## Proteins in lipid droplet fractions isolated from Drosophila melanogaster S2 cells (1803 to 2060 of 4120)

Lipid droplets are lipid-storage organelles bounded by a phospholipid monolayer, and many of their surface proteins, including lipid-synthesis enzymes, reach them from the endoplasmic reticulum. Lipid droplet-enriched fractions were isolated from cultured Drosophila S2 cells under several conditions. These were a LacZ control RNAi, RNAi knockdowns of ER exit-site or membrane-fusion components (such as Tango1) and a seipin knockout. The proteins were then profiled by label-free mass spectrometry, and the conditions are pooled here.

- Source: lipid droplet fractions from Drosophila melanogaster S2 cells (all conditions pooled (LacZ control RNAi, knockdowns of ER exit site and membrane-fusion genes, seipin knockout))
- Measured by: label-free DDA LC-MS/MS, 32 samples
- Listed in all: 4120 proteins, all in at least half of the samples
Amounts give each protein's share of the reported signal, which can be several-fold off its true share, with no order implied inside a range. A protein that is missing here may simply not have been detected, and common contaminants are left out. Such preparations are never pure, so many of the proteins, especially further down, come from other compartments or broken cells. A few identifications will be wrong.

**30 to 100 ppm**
- Abp1 – Drebrin-like protein [Q9VU84]
- Ack – Activated Cdc42 kinase Ack [Q9VZI2]
- Acox57D-p – Acyl-coenzyme A oxidase [Q9W2G9]
- Act42A – Actin-42A [P02572]
- alpha-Man-Ib – alpha-1,2-Mannosidase [Q9VAP8]
- Ankrd49 – Ankyrin repeat domain-containing protein 49 [Q9V3Y0]
- Apc – APC-like [Q9VAS9]
- ArfGAP1 – GTPase-activating protein 69C, isoform B [M9PFF1]
- Atg3 – Autophagy-related protein 3 [Q9VVS6]
- AttD – Attacin-D [Q9VEH5]
- ball – Nucleosomal histone kinase 1 [Q7KRY6]
- Bap170 – Brahma associated protein 170kD [A1Z6M0]
- BcDNA:LD24586 – Ribosome biogenesis regulatory protein [Q8I937]
- bon – Bonus, isoform B [A8WHL4]
- cass – Apoptosis inhibitor 5 homolog [Q9V431]
- Cbp80 – Nuclear cap-binding protein subunit 1 [Q7K4N3]
- Cchl – Cytochrome c heme lyase [Q9VD55]
- CG10162 – Ribosome assembly protein 1 [Q9VV61]
- CG10289 – CG10289, isoform B [M9PEB1]
- CG1109 – CG1109, isoform A [Q9VNG2]
- CG11284 – CG11284, isoform A [Q9W3C8]
- CG11883 – CG11883, isoform C [A8DY95]
- CG12159 – CG12159, isoform B [Q8MSH0]
- CG12400 – NADH dehydrogenase [ubiquinone] 1 subunit C2 [Q9VQM2]
- CG14184-RB – CG14184, isoform A [Q9VW73]
- CG1628 – CG1628, isoform C [Q9W2T2]
- CG17202 – c-Myc-binding protein homolog [Q9VG76]
- CG1785 – Ribosome biogenesis protein NOP53 [Q9W3C2]
- CG1943 – CG1943, isoform A [Q9VI56]
- CG2201-RB – CG2201, isoform A [Q9V9R4]
- CG2658 – CG2658, isoform A [Q9W4W8]
- CG30491;CG30495 – NADP-retinol dehydrogenase [Q7JUS1]
- CG3214 – CG3214, isoform A [Q9VQD7]
- CG32250 – CG32250, isoform A [Q9VZD9]
- CG32576 – CG32576, isoform A [Q8IR19]
- CG33275 – CG33275, isoform D [M9PEF7]
- CG42353-RA – CG42354, isoform A [Q8IR21]
- CG5033 – Ribosome biogenesis protein BOP1 homolog [Q7K0Y1]
- CG5522 – CG5522, isoform C [Q8MT78]
- CG7006 – 60S ribosome subunit biogenesis protein NIP7 homolog [Q9VC28]
- CG7137 – Ribosomal RNA-processing protein 8 [Q7K2B0]
- CG8176 – CG8176, isoform A [Q9VHC4]
- CG8177 – CG8177, isoform D [Q8IQD4]
- CG8368 – CG8368, isoform A [Q9VRX7]
- CG8379-RB – CG8379, isoform A [Q9VHK5]
- CG8494 – Ubiquitin carboxyl-terminal hydrolase [Q7JW61]
- CG9018 – CG9018, isoform A [Q9W039]
- CG9248 – CG9248, isoform A [Q9VIF2]
- CG9425 – CG9425, isoform B [Q9VUH9]
- CG9784 – CG9784, isoform A [Q9VXE7]
- Chchd2 – Coiled-coil-helix-coiled-coil-helix domain containing 2, isoform A [Q9VX77]
- Chmp1 – Charged multivesicular body protein 1, isoform A [Q95SH2]
- Coq6 – Ubiquinone biosynthesis monooxygenase COQ6, mitochondrial [Q9VMQ5]
- CSN7 – COP9 signalosome complex subunit 7 [Q9V4S8]
- CstF-50 – CstF-50, isoform A [Q9V9V0]
- CstF-64 – Cleavage stimulation factor 64 kilodalton subunit [Q9VE52]
- Dak1 – Dak1, isoform A [Q9VBI2]
- Dbct – Dihydrolipoamide acetyltransferase component of pyruvate dehydrogenase complex [Q9VXY3]
- Dcp1 – Decapping protein 1, isoform A [Q9W1H5]
- del – Protein deadlock [Q9VIF5]
- dgt2 – Augmin complex subunit dgt2 [Q9VKD6]
- Dmel\CG1024 – Uncharacterized protein, isoform B [Q9VI18]
- Dmel\CG11771 – LD37516p [Q9VC06]
- Dmel\CG1265 – Solute carrier family 66 member 3 [Q9VZF3]
- Dmel\CG13016 – FI21814p1 [A1Z9L5]
- Dmel\CG13850 – GH07286p [Q9VD14]
- Dmel\CG14641 – Pre-mRNA-splicing factor RBM22 [Q95RB1]
- Dmel\CG18542 – LD18367p [Q9I7K4]
- Dmel\CG31717 – AT30094p [Q8T8T9]
- Dmel\CG7182 – LD21269p [Q9VSI1]
- dSpb1 – Putative rRNA methyltransferase [Q9VXK5]
- Efa6 – PH and SEC7 domain-containing protein [E1JIT7]
- eIF2B-alpha – EIF2B-alpha protein [Q9VAD4]
- eIF2B-delta – eIF2B-delta, isoform B [Q0E8X6]
- Eip63E – Ecdysone-induced protein 63E, isoform G [Q7KM03]
- Eno – Enolase [P15007]
- fand – Pre-mRNA-splicing factor syf1 homolog [A1Z9G2]
- Fip1 – Factor interacting with poly(A) polymerase 1 [Q9VN31]
- Fit1 – Unc-112-related protein [Q9VZI3]
- gammaSnap1 – Gamma-soluble NSF attachment protein [Q9U6R9]
- Girdin – Girdin, isoform B [Q8SX64]
- GLaz – Glial lazarillo [A1Z991]
- Gmap – Golgi microtubule-associated protein, isoform A [Q9VXU2]
- Hexo2 – Beta-hexosaminidase [Q9W3C4]
- HGTX – GTX/Nkx6B-like homeodomain protein [Q9NHP8]
- Hip14 – Palmitoyltransferase Hip14 [Q9VUW9]
- Ho – Heme oxygenase [Q9VGJ9]
- hrm – Hermes, isoform A [Q7JWI7]
- Idgf1 – Chitinase-like protein Idgf1 [Q8MM24]
- Idgf2 – Chitinase-like protein Idgf2 [Q9V3D4]
- IKKbeta – Inhibitor of nuclear factor kappa-B kinase subunit beta [Q9VEZ5]
- InR – Insulin-like receptor [P09208]
- Jasper – JIL-1 anchoring and stabilizing protein, isoform A [Q9VAA9]
- Jhebp29 – Juvenile hormone esterase binding protein 29 [Q9W0X3]
- Jheh1 – Juvenile hormone epoxide hydrolase 1 [Q7JRC3]
- Kap-alpha1 – Importin subunit alpha [O76521]
- key – NF-kappa-B essential modulator [Q9GYV5]
- kuz – Kuzbanian, isoform C [Q59DZ3]
- Ldh – L-lactate dehydrogenase [Q95028]
- LSm-4-RB – CG17768, isoform A [Q9VKW8]
- MAN1 – Inner nuclear membrane protein Man1 [Q7JRE4]
- MB8.chrX.pasa.104-MIP02663 – DDE Tnp4 domain-containing protein [M9NGE9]
- mRpL19 – Large ribosomal subunit protein bL19m [Q9VHN6]
- msd5 – Augmin complex subunit msd5 [Q9W0G6]
- nemy – No extended memory, isoform A [Q7JQK6]
- nesd – Protein nessun dorma [Q9VIP0]
- Nup62 – Nuclear pore glycoprotein p62 [Q7JXF5]
- Nup93-2 – Nuclear pore protein [Q9VFE7]
- Pgant1 – Polypeptide N-acetylgalactosaminyltransferase 1 [Q6WV20]
- Piezo – Piezo-type mechanosensitive ion channel component [M9MSG8]
- Pk92B – Protein kinase at 92B, isoform C [Q9VDS9]
- Polr1E – LD14127p [Q9VE94]
- Prosalpha6 – Proteasome subunit alpha type-1 [P12881]
- Prp5 – Probable ATP-dependent RNA helicase DDX46 [Q9VXW2]
- Rab19 – Ras-related protein Rab-43 [O18339]
- rho-4 – Rhomboid-4 [Q9VYW6]
- RhoGAP15B – RhoGAP15B, isoform B [Q0KHR5]
- RhoGAP16F – FI19895p1 [Q9VWY8]
- Rif1 – Telomere-associated protein RIF1 [Q9XZ34]
- RnrL – Ribonucleoside-diphosphate reductase large subunit [P48591]
- rogdi – Protein rogdi [Q9VVE2]
- RpI1 – DNA-directed RNA polymerase I subunit RPA1 [P91875]
- RpL7-like – IP16805p [Q9VKC1]
- RpS19b – Small ribosomal subunit protein eS19B [Q7KS38]
- Rrp46 – FI06805p [Q9VGZ2]
- Rrp5 – rRNA biogenesis protein RRP5 [Q9VC94]
- S6kII – Ribosomal protein S6 kinase II, isoform A [Q9VR61]
- SdhC – RH44771p [Q9VGS3]
- Sgsh – N-sulfoglucosamine sulfohydrolase [Q9VE24]
- Shc – DShc protein [Q9V3C8]
- sip1 – Septin-interacting protein 1 [Q9Y103]
- skpA – EG:115C2.4 protein [O77430]
- Smc5 – Smc5, isoform G [M9PGC9]
- Spg11 – Uncharacterized protein, isoform B [Q9W1Y8]
- svr – Carboxypeptidase D [P42787]
- Tao – Serine/threonine-protein kinase Tao [Q0KHQ5]
- Tim10 – Mitochondrial import inner membrane translocase subunit Tim10 [Q9W2D6]
- Tmem70 – Transmembrane protein 70 homolog, mitochondrial [Q95SS8]
- trsn – Translin [Q7JVK6]
- U4-U6-60K – SD09427p [Q9VVI0]
- Uaf1 – WD repeat-containing protein 48 homolog [Q1LZ08]
- Ucrh – Cytochrome b-c1 complex subunit 6 [A8Y535]
- Ufc1 – Ubiquitin-fold modifier-conjugating enzyme 1 [Q7K1Z5]
- Usp2 – Ubiquitin carboxyl-terminal hydrolase Usp2 [Q8IQ27]
- vito – Nucleolar protein 12 [Q8SWS7]
- Vps8 – Vacuolar protein sorting-associated protein 8 homolog [Q9VRX2]
- wac – Augmin complex subunit wac [Q9W0S8]
- Wnk – Serine/threonine-protein kinase Wnk [M9PGC5]
- x16 – Serine/arginine-rich splicing factor x16 [Q9V3V0]
- XNP – Transcriptional regulator ATRX homolog [Q9GQN5]
- Yod1 – Ubiquitin thioesterase Otu1 [Q9VRJ9]
- yuri – Yuri gagarin, isoform D [Q8IP47]
- Zip99C – Zinc transporter ZIP13 homolog [Q9VAF0]
- ZnT41F – CG11163, isoform A [Q8T0G1]

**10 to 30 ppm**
- Atg17 – CG1347, isoform A [Q7KTS2]
- Atg8a – Autophagy-specific gene 8a [Q9W2S2]
- borr – Borealin [Q9VLD6]
- brun – Protein brunelleschi [Q9VIL0]
- Bx42 – Puff-specific protein Bx42 [P39736]
- CenB1A – Centaurin beta 1A [Q9VCQ6]
- CG1275 – CG1275, isoform D [Q7KV99]
- CG1354 – Obg-like ATPase 1 [Q8SWU7]
- CG1622-RA – CG1622, isoform A [Q9VYE9]
- CG1657 – Receptor-mediated endocytosis protein 6 homolog [Q9VZ08]
- CG16974 – CG16974, isoform A [Q9VK28]
- CG4538-RA – CG4538, isoform A [Q9VDS7]
- CG5045 – ATP-dependent Clp protease proteolytic subunit [Q9VKY3]
- CG5168 – CG5168, isoform A [Q9VKW1]
- CG5850 – CG5850, isoform C [Q0E8R8]
- CG5854 – CG5854, isoform B [Q8I0A0]
- chico – Insulin receptor substrate 1 [Q9XTN2]
- cmet – CENP-meta, isoform F [M9PFL9]
- Coa7 – Cytochrome c oxidase assembly factor 7 homolog [Q9W5N0]
- cos – Kinesin-like protein costa [O16844]
- Dap160 – Dynamin associated protein 160, isoform D [M9ND00]
- Dbp21E2 – DEAD box protein 21E2 [Q9VPT3]
- dgt4 – Augmin complex subunit dgt4 [Q9W4M8]
- Dhx15 – ATP-dependent RNA helicase DHX15 homolog [Q7K3M5]
- Dmel\CG1227 – non-specific serine/threonine protein kinase [Q9VI84]
- Dmel\CG3356 – Ubiquitin-protein ligase E3C [Q9W196]
- Dmel\CG34117 – Protein FMC1 homolog [Q0KI97]
- Dmel\CG42788 – Uncharacterized protein, isoform B [Q9VFD3]
- Dmel\CG4806 – LD27920p [Q9W124]
- Dmel\CG5886 – GH01188p [Q9VBL3]
- Dmel\CG6005 – LD27322p [Q9VE12]
- Dmel\CG6567 – palmitoyl-protein hydrolase [Q9VGV9]
- Dmel\CG8043 – GH14121p [Q9VHN4]
- Dmel\CG8173 – RE25723p [Q9VX24]
- dom – Helicase domino [Q9NDJ2]
- Dys – Dystrophin, isoforms A/C/F/G/H [Q9VDW6]
- eIF6 – Eukaryotic translation initiation factor 6 [P56538]
- Elp2 – Elongator complex protein 2 [Q7K4B3]
- Ent2 – Equilibrative nucleoside transporter 2 [Q9VMB6]
- Evi5 – Ecotropic viral integration site 5 ortholog [Q9VYY9]
- Fam114A – FI01459p [Q9VF39]
- feo – Fascetto [Q9VZ62]
- Fgop2 – FGFR1 oncogene partner 2 homolog [Q9VM65]
- fra – FI24025p1 [A1Z920]
- fs(1)h – Homeotic protein female sterile [P13709]
- FucT6 – Alpha-(1,6)-fucosyltransferase [Q9VYV5]
- Gdap2 – Protein GDAP2 homolog [Q7JUR6]
- grass – Serine protease grass [Q9VB68]
- GXIVsPLA2 – GXIVsPLA2, isoform A [Q9VUV6]
- HP1b – FI06908p [Q9W396]
- isoQC – Glutaminyl-peptide cyclotransferase [Q86PD7]
- Khc-73 – Kinesin-73, isoform A [A1ZA18]
- l(1)G0004 – RNA-binding protein pno1 [Q9VR89]
- Lac – Lachesin [Q24372]
- Lasp – LIM and SH3 domain protein Lasp [Q8I7C3]
- LeuRS-m – leucine--tRNA ligase [Q9VZ82]
- Lsm12a – LSM12 homolog A [Q9VYR0]
- MBD-R2 – Protein MBD-R2 [Q9VGA4]
- MCPH1 – Microcephalin, isoform D [E1JH39]
- Mink – CG11120, isoform A [Q9VC08]
- mip120 – Protein lin-54 homolog [A1Z9E2]
- mRpS29 – Small ribosomal subunit protein mS29 [Q9W253]
- Naprt – Nicotinate phosphoribosyltransferase [Q9VQX4]
- ND-42 – NADH dehydrogenase [ubiquinone] 1 alpha subcomplex subunit 10, mitochondrial [P91929]
- ND-B18 – NADH dehydrogenase [ubiquinone] 1 beta subcomplex subunit 7 [Q9VXZ0]
- Ns3 – Large subunit GTPase 1 homolog [Q9W590]
- or – Adaptor protein complex AP-3 small chain sigma3 [Q9W1E8]
- oys – Lysophospholipid acyltransferase 6 [Q6NN55]
- Pacs – AT03104p [Q8MRS5]
- Pcf11 – Pre-mRNA cleavage complex 2 protein Pcf11 [A1Z9W4]
- Pgant6 – N-acetylgalactosaminyltransferase 6 [Q6WV16]
- Pi3K68D – LD28067p [Q7K3H0]
- Polr2E – DNA-directed RNA polymerases I, II, and III subunit RPABC1 [Q7JZF5]
- Polr2H – DNA-directed RNA polymerases I, II, and III subunit RPABC3 [Q9VNZ3]
- Psc – Polycomb group protein Psc [P35820]
- pths – ATP-dependent RNA helicase DDX47 [Q9VIF6]
- Rcd1 – Reduction in Cnn dots 1, isoform C [A1Z9L2]
- RhoGAP19D – RhoGAP19D, isoform B [E1JJS2]
- Roc1a – RING-box protein 1A [Q9W5E1]
- Rtf1 – RNA polymerase-associated protein Rtf1 [Q9W261]
- sau – Golgi phosphoprotein 3 homolog sauron [Q9VQ93]
- Scot – Succinyl-CoA:3-ketoacid-coenzyme A transferase, mitochondrial [Q9W058]
- scramb1 – Scramblase 1, isoform C [Q8IQD8]
- Sdb – SAXO downstream of blistered [A1Z9M5]
- shtd – Shattered, isoform A [Q9VXV3]
- Snap24 – Synaptosomal-associated protein [Q9VH76]
- Snx3 – Sorting nexin-3 [Q9VG51]
- Sps1 – Inactive selenide, water dikinase-like protein [O18373]
- Src42A – Tyrosine-protein kinase Src42A [Q9V9J3]
- ssx – Protein sex-lethal [Q8IH14]
- St2 – MIP25022p1 [Q9VHH0]
- sty – Protein sprouty [O44783]
- sxc – O-glycosyltransferase [Q7KJA9]
- Tbc1d15-17 – TBC1 domain family member 15 [Q9VPL5]
- Tmem131 – Transmembrane protein 131 homolog [Q9V7H4]
- Tsp – GH27479p [Q8T0I9]
- Ubqn – Ubiquilin-like protein [Q9VWD9]
- Usp30 – Ubiquitin carboxyl-terminal hydrolase 30 homolog [Q9W462]
- Vav – Protein vav [Q9NHV9]
- vir – Protein virilizer [Q9W1R5]
- Vps51 – Vacuolar protein sorting-associated protein 51 homolog [Q8MSY4]
- Ythdc1 – YTH domain-containing protein 1 [Q9VZQ1]
- Zdhhc8 – Palmitoyltransferase ZDHHC8 [Q9W345]
- ZnT86D – LD23375p [Q9VGS1]